chromosome 14 open reading frame 166 (zgc:56576) in Danio rerio

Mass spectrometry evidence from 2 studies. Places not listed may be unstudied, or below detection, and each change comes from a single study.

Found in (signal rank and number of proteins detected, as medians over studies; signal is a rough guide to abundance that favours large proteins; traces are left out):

- larva — no. 2200 of 6000 (1 study)
- ventricle — no. 2100 of 5000 (1 study)
- atrium — no. 2300 of 5300 (1 study)